Title: PRS4, Ribose-phosphate pyrophosphokinase 4 in Saccharomyces cerevisiae

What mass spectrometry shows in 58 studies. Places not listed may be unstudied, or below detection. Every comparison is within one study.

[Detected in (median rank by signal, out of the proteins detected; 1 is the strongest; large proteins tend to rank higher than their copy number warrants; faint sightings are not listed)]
- cultured cells  #1200 of 3500 (57 studies, middle half 1000 to 1500)

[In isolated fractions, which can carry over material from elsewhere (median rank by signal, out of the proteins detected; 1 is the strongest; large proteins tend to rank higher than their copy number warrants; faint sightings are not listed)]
- cultured cells, 78,000 g pellet  #340 of 2800 (1 study)
- cultured cells, cytosol  #400 of 2600 (1 study)
- cultured cells, 24,000 g pellet  #520 of 3400 (1 study)
- cultured cells, 12,000 g pellet  #670 of 3600 (1 study)
- cultured cells, 6,000 g pellet  #970 of 4000 (1 study)

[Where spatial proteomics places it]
- cytosol  yeast cells

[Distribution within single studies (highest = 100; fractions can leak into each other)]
- fractions of cultured cells: whole 100, crude membranes 48, carbonate-washed membranes 31, ER membranes, Rtn1 immunoisolation 15
- fractions of cultured cells: cytosol 100, 78,000 g pellet 92, 24,000 g pellet 63, 12,000 g pellet 52, down to 1,000 g pellet 34

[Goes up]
- 42 °C for 30 min then recovery at 25 °C vs 25 °C — soluble fraction of Saccharomyces cerevisiae cultures — 2.2-fold (n=3)
- 10 mM 3-AT (15 min) vs untreated, monosome fraction — sucrose gradient fractions of formaldehyde-crosslinked cytoplasmic extracts from Saccharomyces cerevisiae BY4741 cells — 4.5-fold (n=4)
- desiccated and rehydrated soluble fraction vs total lysate — clarified lysate of Saccharomyces cerevisiae BY4742 cells from log-phase culture — 1.5-fold (n=3)

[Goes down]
- 10 h vs 0 h in sporulation medium — diploid SK1 budding yeast cells — 1.6-fold (n=3)

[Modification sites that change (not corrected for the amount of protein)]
- S5 phosphorylation (P38063): rapamycin for 1 h vs untreated, in npr1 deletion cells — Saccharomyces cerevisiae cells grown in synthetic dextrose complete medium — 1.7-fold higher (n=3)